**OPG118, Early transcription factor 70 kDa subunit in Vaccinia virus**

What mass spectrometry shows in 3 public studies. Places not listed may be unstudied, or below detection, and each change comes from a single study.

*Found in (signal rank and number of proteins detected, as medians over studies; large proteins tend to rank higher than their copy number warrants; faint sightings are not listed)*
• HFFF-TERT fibroblasts (Homo sapiens with Vaccinia virus) — rank 2500 of 6500 (2 studies, 1400 to 3600)
• THP-1 macrophages (Homo sapiens with Vaccinia virus) — rank 4300 of 7200 (1 study)

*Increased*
• vaccinia virus 6 h vs 18 h mock [human HFFF-TERT fibroblasts]: 4.3-fold (n=3)
• vaccinia virus 8 h vs 18 h mock [human HFFF-TERT fibroblasts]: 8.1-fold (n=3)
• vaccinia virus 12 h vs 18 h mock [human HFFF-TERT fibroblasts]: 14-fold (n=3)
• vaccinia virus 18 h vs 18 h mock [human HFFF-TERT fibroblasts]: 20-fold (n=3)
• C6L-deleted vs wild-type vaccinia virus infection (12 h) [human HFFF-TERT fibroblasts]: 1.3-fold (n=3)
• MVA infection (2 h) vs mock-infected [human HFFF-TERT telomerase-immortalised foreskin fibroblasts]: 4.8-fold (n=2)
• MVA infection (4 h) vs mock-infected [human HFFF-TERT telomerase-immortalised foreskin fibroblasts]: 8.8-fold (n=2)
• MVA infection (8 h) vs mock-infected [human HFFF-TERT telomerase-immortalised foreskin fibroblasts]: 12-fold (n=2)
• MVA infection (12 h) vs mock-infected [human HFFF-TERT telomerase-immortalised foreskin fibroblasts]: 14-fold (n=2); this study has 3 more such comparisons
• vvDD-IL15 vaccinia virus infection vs mock [human PANC-1 pancreatic carcinoma cells]: 5-fold (n=4)
• vvDD-IL2 vaccinia virus infection vs mock [human PANC-1 pancreatic carcinoma cells]: 3.7-fold (n=4)
• MVA infection (4 h) vs mock-infected (4 h) [PMA-differentiated human THP-1 macrophages]: 26-fold (n=2)
• MVA infection (12 h) vs mock-infected (12 h) [PMA-differentiated human THP-1 macrophages]: 54-fold (n=2)
• MVA infection with cytosine arabinoside (12 h) vs mock-infected (12 h) [PMA-differentiated human THP-1 macrophages]: 32-fold (n=2)
• heat-inactivated MVA (12 h) vs mock-infected (12 h) [PMA-differentiated human THP-1 macrophages]: 11-fold (n=2)

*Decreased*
• MG132 (from 2 h after infection) vs no MG132, in vaccinia virus infection at 12 h [human HFFF-TERT fibroblasts]: 2.5-fold (n=3)

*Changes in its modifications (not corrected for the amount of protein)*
• S636 phosphorylation (P04308): vvDD-IL2 vaccinia virus infection vs mock [human PANC-1 pancreatic carcinoma cells]: 1.8-fold higher (n=4)